**Proteome of mouse embryonic fibroblasts in culture (1 to 329 of 3619)**

Mouse embryonic fibroblasts of C57BL/6 background, grown in serum-containing medium, were analysed by label-free SWATH mass spectrometry as a non-epithelial reference cell type.

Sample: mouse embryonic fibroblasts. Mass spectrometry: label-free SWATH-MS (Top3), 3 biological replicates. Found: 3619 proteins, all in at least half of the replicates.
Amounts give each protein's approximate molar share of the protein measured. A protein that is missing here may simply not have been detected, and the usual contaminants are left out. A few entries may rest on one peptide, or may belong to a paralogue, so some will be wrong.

| gene | protein id | description | amount (%) |
| --- | --- | --- | --- |
| H4c1 | P62806 | Histone H4 | 2.6 |
| Eef1a1 | P10126 | Elongation factor 1-alpha 1 | 0.84 |
| Hsp90ab1 | P11499 | Heat shock protein HSP 90-beta | 0.79 |
| Vim | P20152 | Vimentin | 0.76 |
| Ppia | P17742 | Peptidyl-prolyl cis-trans isomerase A | 0.71 |
| Pkm | P52480 | Pyruvate kinase PKM | 0.65 |
| Gapdh | P16858 | Glyceraldehyde-3-phosphate dehydrogenase | 0.54 |
| S100a6 | P14069 | Protein S100-A6 | 0.54 |
| Eef2 | P58252 | Elongation factor 2 | 0.53 |
| Pfn1 | P62962 | Profilin-1 | 0.45 |
| Hspa8 | P63017 | Heat shock cognate 71 kDa protein | 0.44 |
| Hsp90aa1 | P07901 | Heat shock protein HSP 90-alpha | 0.43 |
| Lgals1 | P16045 | Galectin-1 | 0.4 |
| Tubb5 | P99024 | Tubulin beta-5 chain | 0.37 |
| Prdx1 | P35700 | Peroxiredoxin-1 | 0.35 |
| Anxa5 | P48036 | Annexin A5 | 0.35 |
| Eno1 | P17182 | Alpha-enolase | 0.35 |
| Rpsa | P14206 | Small ribosomal subunit protein uS2 | 0.33 |
| Rps3 | P62908 | Small ribosomal subunit protein uS3 | 0.33 |
| H1-5 | P43276 | Histone H1.5 | 0.33 |
| Rack1 | P68040 | Small ribosomal subunit protein RACK1 | 0.33 |
| Atp5f1a | Q03265 | ATP synthase F(1) complex subunit alpha, mitochondrial | 0.32 |
| Hspa5 | P20029 | Endoplasmic reticulum chaperone BiP | 0.32 |
| Rpl6 | P47911 | Large ribosomal subunit protein eL6 | 0.32 |
| Ncl | P09405 | Nucleolin | 0.32 |
| Atp5f1b | P56480 | ATP synthase F(1) complex catalytic subunit beta, mitochondrial | 0.32 |
| Rps25 | P62852 | Small ribosomal subunit protein eS25 | 0.31 |
| Anxa2 | P07356 | Annexin A2 | 0.31 |
| Rpl13 | P47963 | Large ribosomal subunit protein eL13 | 0.31 |
| Ran | P62827 | GTP-binding nuclear protein Ran | 0.31 |
| Rps18 | P62270 | Small ribosomal subunit protein uS13 | 0.3 |
| Mif | P34884 | Macrophage migration inhibitory factor | 0.3 |
| Rpl27 | P61358 | Large ribosomal subunit protein eL27 | 0.3 |
| Hspe1 | Q64433 | 10 kDa heat shock protein, mitochondrial | 0.3 |
| Calr | P14211 | Calreticulin | 0.3 |
| Hnrnpk | P61979 | Heterogeneous nuclear ribonucleoprotein K | 0.3 |
| Rpl27a | P14115 | Large ribosomal subunit protein uL15 | 0.29 |
| Rps6 | P62754 | Small ribosomal subunit protein eS6 | 0.29 |
| Myh9 | Q8VDD5 | Myosin-9 | 0.29 |
| Eif4a1 | P60843 | Eukaryotic initiation factor 4A-I | 0.29 |
| Hnrnpa2b1 | O88569 | Heterogeneous nuclear ribonucleoproteins A2/B1 | 0.28 |
| Myl6 | Q60605 | Myosin light polypeptide 6 | 0.28 |
| Lmna | P48678 | Prelamin-A/C | 0.28 |
| Rpl4 | Q9D8E6 | Large ribosomal subunit protein uL4 | 0.28 |
| Rplp2 | P99027 | Large ribosomal subunit protein P2 | 0.27 |
| Mdh2 | P08249 | Malate dehydrogenase, mitochondrial | 0.27 |
| Rps10 | P63325 | Small ribosomal subunit protein eS10 | 0.27 |
| Ldha | P06151 | L-lactate dehydrogenase A chain | 0.27 |
| Rps16 | P14131 | Small ribosomal subunit protein uS9 | 0.26 |
| Ywhaz | P63101 | 14-3-3 protein zeta/delta | 0.26 |
| Serpinh1 | P19324 | Serpin H1 | 0.26 |
| Slc25a5 | P51881 | ADP/ATP translocase 2 | 0.26 |
| Npm1 | Q61937 | Nucleophosmin | 0.25 |
| Hspa9 | P38647 | Stress-70 protein, mitochondrial | 0.25 |
| Hsp90b1 | P08113 | Endoplasmin | 0.25 |
| Phgdh | Q61753 | D-3-phosphoglycerate dehydrogenase | 0.25 |
| Pdia3 | P27773 | Protein disulfide-isomerase A3 | 0.25 |
| Rps3a | P97351 | Small ribosomal subunit protein eS1 | 0.24 |
| Rps4x | P62702 | Small ribosomal subunit protein eS4 | 0.24 |
| Rps9 | Q6ZWN5 | Small ribosomal subunit protein uS4 | 0.24 |
| Eef1d | P57776 | Elongation factor 1-delta | 0.24 |
| H1-4 | P43274 | Histone H1.4 | 0.23 |
| Msn | P26041 | Moesin | 0.23 |
| Ywhae | P62259 | 14-3-3 protein epsilon | 0.23 |
| Rplp0 | P14869 | Large ribosomal subunit protein uL10 | 0.23 |
| Rpl13a | P19253 | Large ribosomal subunit protein uL13 | 0.23 |
| Rps8 | P62242 | Small ribosomal subunit protein eS8 | 0.23 |
| Rpl26 | P61255 | Large ribosomal subunit protein uL24 | 0.23 |
| Anxa3 | O35639 | Annexin A3 | 0.23 |
| Arrb2 | Q91YI4 | Beta-arrestin-2 | 0.22 |
| Flna | Q8BTM8 | Filamin-A | 0.22 |
| Tagln2 | Q9WVA4 | Transgelin-2 | 0.22 |
| Rpl5 | P47962 | Large ribosomal subunit protein uL18 | 0.22 |
| Txn | P10639 | Thioredoxin | 0.22 |
| Rpl31 | P62900 | Large ribosomal subunit protein eL31 | 0.22 |
| Rpl8 | P62918 | Large ribosomal subunit protein uL2 | 0.21 |
| Eef1g | Q9D8N0 | Elongation factor 1-gamma | 0.21 |
| Hnrnpa1 | P49312 | Heterogeneous nuclear ribonucleoprotein A1 | 0.21 |
| Rps2 | P25444 | Small ribosomal subunit protein uS5 | 0.21 |
| Rps28 | P62858 | Small ribosomal subunit protein eS28 | 0.21 |
| Cfl1 | P18760 | Cofilin-1 | 0.2 |
| Psat1 | Q99K85 | Phosphoserine aminotransferase | 0.2 |
| Rplp1 | P47955 | Large ribosomal subunit protein P1 | 0.2 |
| Eef1b | O70251 | Elongation factor 1-beta | 0.2 |
| Rps15a | P62245 | Small ribosomal subunit protein uS8 | 0.2 |
| Hnrnpab | Q99020 | Heterogeneous nuclear ribonucleoprotein A/B | 0.2 |
| Myh7b | A2AQP0 | Myosin-7B | 0.2 |
| Hspd1 | P63038 | 60 kDa heat shock protein, mitochondrial | 0.19 |
| Rpl12 | P35979 | Large ribosomal subunit protein uL11 | 0.19 |
| Pabpc1 | P29341 | Polyadenylate-binding protein 1 | 0.19 |
| Hnrnpu | Q8VEK3 | Heterogeneous nuclear ribonucleoprotein U | 0.19 |
| Cct3 | P80318 | T-complex protein 1 subunit gamma | 0.19 |
| Vcp | Q01853 | Transitional endoplasmic reticulum ATPase | 0.19 |
| Rpl30 | P62889 | Large ribosomal subunit protein eL30 | 0.19 |
| Rpl23a | P62751 | Large ribosomal subunit protein uL23 | 0.19 |
| Hnrnpc | Q9Z204 | Heterogeneous nuclear ribonucleoproteins C1/C2 | 0.19 |
| Rps7 | P62082 | Small ribosomal subunit protein eS7 | 0.19 |
| Fau | P62862 | Ubiquitin-like FUBI-ribosomal protein eS30 fusion protein | 0.19 |
| Hnrnpa3 | Q8BG05 | Heterogeneous nuclear ribonucleoprotein A3 | 0.18 |
| Flnb | Q80X90 | Filamin-B | 0.18 |
| Myl6b | Q8CI43 | Myosin light chain 6B | 0.18 |
| Shmt1 | P50431 | Serine hydroxymethyltransferase, cytosolic | 0.18 |
| Rps12 | P63323 | Small ribosomal subunit protein eS12 | 0.18 |
| P4hb | P09103 | Protein disulfide-isomerase | 0.18 |
| Rps14 | P62264 | Small ribosomal subunit protein uS11 | 0.18 |
| Slc25a3 | Q8VEM8 | Solute carrier family 25 member 3 | 0.18 |
| Rpl14 | Q9CR57 | Large ribosomal subunit protein eL14 | 0.18 |
| Rps20 | P60867 | Small ribosomal subunit protein uS10 | 0.18 |
| Pcna | P17918 | Proliferating cell nuclear antigen | 0.17 |
| Tcp1 | P11983 | T-complex protein 1 subunit alpha | 0.17 |
| Cct8 | P42932 | T-complex protein 1 subunit theta | 0.17 |
| Rpl10a | P53026 | Large ribosomal subunit protein uL1 | 0.17 |
| Rpl15 | Q9CZM2 | Large ribosomal subunit protein eL15 | 0.17 |
| Rpl34 | Q9D1R9 | Large ribosomal subunit protein eL34 | 0.17 |
| Pgam1 | Q9DBJ1 | Phosphoglycerate mutase 1 | 0.17 |
| Aldoa | P05064 | Fructose-bisphosphate aldolase A | 0.16 |
| Stip1 | Q60864 | Stress-induced-phosphoprotein 1 | 0.16 |
| Rps19 | Q9CZX8 | Small ribosomal subunit protein eS19 | 0.16 |
| Rps21 | Q9CQR2 | Small ribosomal subunit protein eS21 | 0.16 |
| Rps26 | P62855 | Small ribosomal subunit protein eS26 | 0.16 |
| Pa2g4 | P50580 | Proliferation-associated protein 2G4 | 0.16 |
| Rpl18 | P35980 | Large ribosomal subunit protein eL18 | 0.16 |
| Eif4a3 | Q91VC3 | Eukaryotic initiation factor 4A-III | 0.16 |
| Ccdc25 | Q78PG9 | Coiled-coil domain-containing protein 25 | 0.16 |
| Myl12b | Q3THE2 | Myosin regulatory light chain 12B | 0.16 |
| Ddx5 | Q61656 | Probable ATP-dependent RNA helicase DDX5 | 0.16 |
| Rpl11 | Q9CXW4 | Large ribosomal subunit protein uL5 | 0.16 |
| Vcl | Q64727 | Vinculin | 0.16 |
| Rpl23 | P62830 | Large ribosomal subunit protein uL14 | 0.16 |
| Cct4 | P80315 | T-complex protein 1 subunit delta | 0.15 |
| Pgk1 | P09411 | Phosphoglycerate kinase 1 | 0.15 |
| Slc25a4 | P48962 | ADP/ATP translocase 1 | 0.15 |
| Nars1 | Q8BP47 | Asparagine--tRNA ligase, cytoplasmic | 0.15 |
| Rpl24 | Q8BP67 | Large ribosomal subunit protein eL24 | 0.15 |
| Rps13 | P62301 | Small ribosomal subunit protein uS15 | 0.15 |
| Rpl7a | P12970 | Large ribosomal subunit protein eL8 | 0.15 |
| Tpi1 | P17751 | Triosephosphate isomerase | 0.15 |
| Cct6a | P80317 | T-complex protein 1 subunit zeta | 0.15 |
| Srsf3 | P84104 | Serine/arginine-rich splicing factor 3 | 0.14 |
| Pcbp2 | Q61990 | Poly(rC)-binding protein 2 | 0.14 |
| Nme2 | Q01768 | Nucleoside diphosphate kinase B | 0.14 |
| Ptges3 | Q9R0Q7 | Prostaglandin E synthase 3 | 0.14 |
| Arhgdia | Q99PT1 | Rho GDP-dissociation inhibitor 1 | 0.14 |
| Eppk1 | Q8R0W0 | Epiplakin | 0.14 |
| Tpt1 | P63028 | Translationally-controlled tumor protein | 0.14 |
| Got2 | P05202 | Aspartate aminotransferase, mitochondrial | 0.14 |
| Rpl36 | P47964 | Large ribosomal subunit protein eL36 | 0.14 |
| Rpl7 | P14148 | Large ribosomal subunit protein uL30 | 0.14 |
| Esd | Q9R0P3 | S-formylglutathione hydrolase | 0.14 |
| Rpl17 | Q9CPR4 | Large ribosomal subunit protein uL22 | 0.14 |
| Set | Q9EQU5 | Protein SET | 0.14 |
| Plec | Q9QXS1 | Plectin | 0.14 |
| Tkt | P40142 | Transketolase | 0.14 |
| Rpl22 | P67984 | Large ribosomal subunit protein eL22 | 0.14 |
| Srsf1 | Q6PDM2 | Serine/arginine-rich splicing factor 1 | 0.13 |
| Pcbp1 | P60335 | Poly(rC)-binding protein 1 | 0.13 |
| Ppib | P24369 | Peptidyl-prolyl cis-trans isomerase B | 0.13 |
| Eef1a2 | P62631 | Elongation factor 1-alpha 2 | 0.13 |
| Hnrnpm | Q9D0E1 | Heterogeneous nuclear ribonucleoprotein M | 0.13 |
| Fscn1 | Q61553 | Fascin | 0.13 |
| Tpm1 | P58771 | Tropomyosin alpha-1 chain | 0.13 |
| Rpl35a | O55142 | Large ribosomal subunit protein eL33 | 0.13 |
| Psap | Q61207 | Prosaposin | 0.13 |
| Cct2 | P80314 | T-complex protein 1 subunit beta | 0.13 |
| Flnc | Q8VHX6 | Filamin-C | 0.13 |
| Impdh2 | P24547 | Inosine-5'-monophosphate dehydrogenase 2 | 0.13 |
| Prdx2 | Q61171 | Peroxiredoxin-2 | 0.13 |
| Rpl18a | P62717 | Large ribosomal subunit protein eL20 | 0.13 |
| Wdr1 | O88342 | WD repeat-containing protein 1 | 0.13 |
| Prdm16 | A2A935 | Histone-lysine N-methyltransferase PRDM16 | 0.12 |
| Rpl21 | O09167 | Large ribosomal subunit protein eL21 | 0.12 |
| Syncrip | Q7TMK9 | Heterogeneous nuclear ribonucleoprotein Q | 0.12 |
| Lrrc59 | Q922Q8 | Leucine-rich repeat-containing protein 59 | 0.12 |
| Rtn4 | Q99P72 | Reticulon-4 | 0.12 |
| Sod1 | P08228 | Superoxide dismutase [Cu-Zn] | 0.12 |
| Cct7 | P80313 | T-complex protein 1 subunit eta | 0.12 |
| Actn1 | Q7TPR4 | Alpha-actinin-1 | 0.12 |
| Ube2n | P61089 | Ubiquitin-conjugating enzyme E2 N | 0.11 |
| Tpm4 | Q6IRU2 | Tropomyosin alpha-4 chain | 0.11 |
| Tagln | P37804 | Transgelin | 0.11 |
| Slc3a2 | P10852 | Amino acid transporter heavy chain SLC3A2 | 0.11 |
| Atic | Q9CWJ9 | Bifunctional purine biosynthesis protein ATIC | 0.11 |
| Ganab | Q8BHN3 | Neutral alpha-glucosidase AB | 0.11 |
| Uba1 | Q02053 | Ubiquitin-like modifier-activating enzyme 1 | 0.11 |
| Rpl19 | P84099 | Large ribosomal subunit protein eL19 | 0.11 |
| Rps5 | P97461 | Small ribosomal subunit protein uS7 | 0.11 |
| Rps24 | P62849 | Small ribosomal subunit protein eS24 | 0.11 |
| Rps23 | P62267 | Small ribosomal subunit protein uS12 | 0.11 |
| Snrpd3 | P62320 | Small nuclear ribonucleoprotein Sm D3 | 0.11 |
| Cs | Q9CZU6 | Citrate synthase, mitochondrial | 0.11 |
| Hint1 | P70349 | Adenosine 5'-monophosphoramidase HINT1 | 0.11 |
| Asns | Q61024 | Asparagine synthetase [glutamine-hydrolyzing] | 0.11 |
| Rpl32 | P62911 | Large ribosomal subunit protein eL32 | 0.11 |
| Pebp1 | P70296 | Phosphatidylethanolamine-binding protein 1 | 0.11 |
| Rps11 | P62281 | Small ribosomal subunit protein uS17 | 0.11 |
| Cnn3 | Q9DAW9 | Calponin-3 | 0.11 |
| S100a4 | P07091 | Protein S100-A4 | 0.11 |
| Anxa1 | P10107 | Annexin A1 | 0.11 |
| Prep | Q9QUR6 | Prolyl endopeptidase | 0.1 |
| Rpl35 | Q6ZWV7 | Large ribosomal subunit protein uL29 | 0.1 |
| Ahcy | P50247 | Adenosylhomocysteinase | 0.1 |
| Gdi2 | Q61598 | Rab GDP dissociation inhibitor beta | 0.1 |
| Ddx21 | Q9JIK5 | Nucleolar RNA helicase 2 | 0.1 |
| Clic1 | Q9Z1Q5 | Chloride intracellular channel protein 1 | 0.099 |
| Srsf2 | Q62093 | Serine/arginine-rich splicing factor 2 | 0.098 |
| St13 | Q99L47 | Hsc70-interacting protein | 0.098 |
| Rbm3 | O89086 | RNA-binding protein 3 | 0.097 |
| Vdac1 | Q60932 | Non-selective voltage-gated ion channel VDAC1 | 0.097 |
| Gars1 | Q9CZD3 | Glycine--tRNA ligase | 0.096 |
| Rpl3 | P27659 | Large ribosomal subunit protein uL3 | 0.096 |
| Mybbp1a | Q7TPV4 | Myb-binding protein 1A | 0.095 |
| Vdac2 | Q60930 | Non-selective voltage-gated ion channel VDAC2 | 0.095 |
| Banf1 | O54962 | Barrier-to-autointegration factor | 0.095 |
| Hspa4 | Q61316 | Heat shock 70 kDa protein 4 | 0.095 |
| Cct5 | P80316 | T-complex protein 1 subunit epsilon | 0.094 |
| Fkbp1a | P26883 | Peptidyl-prolyl cis-trans isomerase FKBP1A | 0.093 |
| Hnrnpf | Q9Z2X1 | Heterogeneous nuclear ribonucleoprotein F | 0.092 |
| Actbl2 | Q8BFZ3 | Beta-actin-like protein 2 | 0.092 |
| Srsf7 | Q8BL97 | Serine/arginine-rich splicing factor 7 | 0.091 |
| Psph | Q99LS3 | Phosphoserine phosphatase | 0.091 |
| Ptbp1 | P17225 | Polypyrimidine tract-binding protein 1 | 0.091 |
| Hnrnpl | Q8R081 | Heterogeneous nuclear ribonucleoprotein L | 0.091 |
| Fasn | P19096 | Fatty acid synthase | 0.091 |
| Snu13 | Q9D0T1 | NHP2-like protein 1 | 0.091 |
| Mocs3 | A2BDX3 | Adenylyltransferase and sulfurtransferase MOCS3 | 0.091 |
| Pdia6 | Q922R8 | Protein disulfide-isomerase A6 | 0.09 |
| Kpnb1 | P70168 | Importin subunit beta-1 | 0.09 |
| Ywhaq | P68254 | 14-3-3 protein theta | 0.089 |
| Aars1 | Q8BGQ7 | Alanine--tRNA ligase, cytoplasmic | 0.089 |
| Nono | Q99K48 | Non-POU domain-containing octamer-binding protein | 0.088 |
| Eif2s1 | Q6ZWX6 | Eukaryotic translation initiation factor 2 subunit 1 | 0.086 |
| Gsn | P13020 | Gelsolin | 0.086 |
| Pck2 | Q8BH04 | Phosphoenolpyruvate carboxykinase [GTP], mitochondrial | 0.086 |
| Dstn | Q9R0P5 | Destrin | 0.086 |
| Hnrnpd | Q60668 | Heterogeneous nuclear ribonucleoprotein D0 | 0.086 |
| Psmc4 | P54775 | 26S proteasome regulatory subunit 6B | 0.086 |
| Canx | P35564 | Calnexin | 0.085 |
| Tpm3 | P21107 | Tropomyosin alpha-3 chain | 0.085 |
| Sfpq | Q8VIJ6 | Splicing factor, proline- and glutamine-rich | 0.084 |
| Srm | Q64674 | Spermidine synthase | 0.083 |
| Khsrp | Q3U0V1 | Far upstream element-binding protein 2 | 0.083 |
| Mdh1 | P14152 | Malate dehydrogenase, cytoplasmic | 0.083 |
| Cyb5r3 | Q9DCN2 | NADH-cytochrome b5 reductase 3 | 0.082 |
| S100a10 | P08207 | Protein S100-A10 | 0.082 |
| Serbp1 | Q9CY58 | SERPINE1 mRNA-binding protein 1 | 0.081 |
| Atp5po | Q9DB20 | ATP synthase peripheral stalk subunit OSCP, mitochondrial | 0.081 |
| Rpl36a | P83882 | Large ribosomal subunit protein eL42 | 0.081 |
| Fus | P56959 | RNA-binding protein FUS | 0.081 |
| Fhl1 | P97447 | Four and a half LIM domains protein 1 | 0.08 |
| Glud1 | P26443 | Glutamate dehydrogenase 1, mitochondrial | 0.08 |
| Ranbp1 | P34022 | Ran-specific GTPase-activating protein | 0.08 |
| Ppa1 | Q9D819 | Inorganic pyrophosphatase | 0.079 |
| Pdlim1 | O70400 | PDZ and LIM domain protein 1 | 0.079 |
| Actr2 | P61161 | Actin-related protein 2 | 0.079 |
| Cltc | Q68FD5 | Clathrin heavy chain 1 | 0.079 |
| Serpinb6 | Q60854 | Serpin B6 | 0.078 |
| Actn4 | P57780 | Alpha-actinin-4 | 0.078 |
| Rpl9 | P51410 | Large ribosomal subunit protein uL6 | 0.078 |
| Prdx5 | P99029 | Peroxiredoxin-5, mitochondrial | 0.077 |
| Aco2 | Q99KI0 | Aconitate hydratase, mitochondrial | 0.077 |
| Psma4 | Q9R1P0 | Proteasome subunit alpha type-4 | 0.077 |
| Eif4b | Q8BGD9 | Eukaryotic translation initiation factor 4B | 0.077 |
| Iars1 | Q8BU30 | Isoleucine--tRNA ligase, cytoplasmic | 0.076 |
| Anxa6 | P14824 | Annexin A6 | 0.076 |
| Comt | O88587 | Catechol O-methyltransferase | 0.076 |
| Ywhah | P68510 | 14-3-3 protein eta | 0.076 |
| Arpc4 | P59999 | Actin-related protein 2/3 complex subunit 4 | 0.075 |
| Trim28 | Q62318 | Transcription intermediary factor 1-beta | 0.074 |
| Eno3 | P21550 | Beta-enolase | 0.074 |
| Nsf | P46460 | Vesicle-fusing ATPase | 0.073 |
| Lars1 | Q8BMJ2 | Leucine--tRNA ligase, cytoplasmic | 0.073 |
| Snd1 | Q78PY7 | Staphylococcal nuclease domain-containing protein 1 | 0.073 |
| Fkbp4 | P30416 | Peptidyl-prolyl cis-trans isomerase FKBP4 | 0.073 |
| Vars1 | Q9Z1Q9 | Valine--tRNA ligase | 0.073 |
| Eif3b | Q8JZQ9 | Eukaryotic translation initiation factor 3 subunit B | 0.072 |
| Dpysl3 | Q62188 | Dihydropyrimidinase-related protein 3 | 0.072 |
| Elavl1 | P70372 | ELAV-like protein 1 | 0.072 |
| Aldh18a1 | Q9Z110 | Delta-1-pyrroline-5-carboxylate synthase | 0.072 |
| Lmnb1 | P14733 | Lamin-B1 | 0.071 |
| Cse1l | Q9ERK4 | Exportin-2 | 0.071 |
| G3bp1 | P97855 | Ras GTPase-activating protein-binding protein 1 | 0.071 |
| Itgb1 | P09055 | Integrin beta-1 | 0.071 |
| Fn1 | P11276 | Fibronectin | 0.071 |
| Phb1 | P67778 | Prohibitin 1 | 0.071 |
| Ppid | Q9CR16 | Peptidyl-prolyl cis-trans isomerase D | 0.071 |
| Ywhag | P61982 | 14-3-3 protein gamma | 0.07 |
| Psma1 | Q9R1P4 | Proteasome subunit alpha type-1 | 0.07 |
| Ddx17 | Q501J6 | Probable ATP-dependent RNA helicase DDX17 | 0.069 |
| Hdgf | P51859 | Hepatoma-derived growth factor | 0.069 |
| Psmb1 | O09061 | Proteasome subunit beta type-1 | 0.068 |
| Snrpd2 | P62317 | Small nuclear ribonucleoprotein Sm D2 | 0.068 |
| Hnrnph1 | O35737 | Heterogeneous nuclear ribonucleoprotein H | 0.067 |
| Dpysl2 | O08553 | Dihydropyrimidinase-related protein 2 | 0.067 |
| Txnl1 | Q8CDN6 | Thioredoxin-like protein 1 | 0.066 |
| Rab7a | P51150 | Ras-related protein Rab-7a | 0.066 |
| Rpl28 | P41105 | Large ribosomal subunit protein eL28 | 0.065 |
| Kars1 | Q99MN1 | Lysine--tRNA ligase | 0.065 |
| Stmn1 | P54227 | Stathmin | 0.065 |
| Ddost | O54734 | Dolichyl-diphosphooligosaccharide--protein glycosyltransferase 48 kDa subunit | 0.065 |
| Phb2 | O35129 | Prohibitin-2 | 0.065 |
| Vapa | Q9WV55 | Vesicle-associated membrane protein-associated protein A | 0.064 |
| Top2a | Q01320 | DNA topoisomerase 2-alpha | 0.064 |
| Pdlim7 | Q3TJD7 | PDZ and LIM domain protein 7 | 0.064 |
| Ddb1 | Q3U1J4 | DNA damage-binding protein 1 | 0.064 |
| Psma6 | Q9QUM9 | Proteasome subunit alpha type-6 | 0.064 |
| Prdx6 | O08709 | Peroxiredoxin-6 | 0.064 |
| Ezr | P26040 | Ezrin | 0.063 |
| U2af2 | P26369 | Splicing factor U2AF 65 kDa subunit | 0.063 |
| Ctps1 | P70698 | CTP synthase 1 | 0.063 |
| Psma5 | Q9Z2U1 | Proteasome subunit alpha type-5 | 0.063 |
| Ppp2r1a | Q76MZ3 | Serine/threonine-protein phosphatase 2A 65 kDa regulatory subunit A alpha isoform | 0.063 |
| Vdac3 | Q60931 | Non-selective voltage-gated ion channel VDAC3 | 0.063 |
| Tardbp | Q921F2 | TAR DNA-binding protein 43 | 0.063 |
| Caprin1 | Q60865 | Caprin-1 | 0.063 |
| Pgd | Q9DCD0 | 6-phosphogluconate dehydrogenase, decarboxylating | 0.062 |
| Sf3b1 | Q99NB9 | Splicing factor 3B subunit 1 | 0.062 |
| Pdia4 | P08003 | Protein disulfide-isomerase A4 | 0.062 |
| Psma3 | O70435 | Proteasome subunit alpha type-3 | 0.062 |
| Mtco2 | P00405 | Cytochrome c oxidase subunit 2 | 0.062 |
| Abce1 | P61222 | ATP-binding cassette sub-family E member 1 | 0.062 |
| Lap3 | Q9CPY7 | Cytosol aminopeptidase | 0.062 |
| Eprs1 | Q8CGC7 | Bifunctional glutamate/proline--tRNA ligase | 0.062 |
| Mtap | Q9CQ65 | S-methyl-5'-thioadenosine phosphorylase | 0.061 |
| Eif3c | Q8R1B4 | Eukaryotic translation initiation factor 3 subunit C | 0.061 |
| Nme1 | P15532 | Nucleoside diphosphate kinase A | 0.061 |
| Mcm7 | Q61881 | DNA replication licensing factor MCM7 | 0.061 |
| Cdk1 | P11440 | Cyclin-dependent kinase 1 | 0.061 |
| Psmb5 | O55234 | Proteasome subunit beta type-5 | 0.061 |
| Thada | A8C756 | tRNA (32-2'-O)-methyltransferase regulator THADA | 0.061 |

The most abundant proteins are core cellular machinery: translation elongation factors, ribosomal proteins, HSP90 and HSC70 chaperones and glycolytic enzymes. Vimentin, the intermediate filament typical of mesenchymal cells, ranks near the top, together with galectin-1 and S100-A6.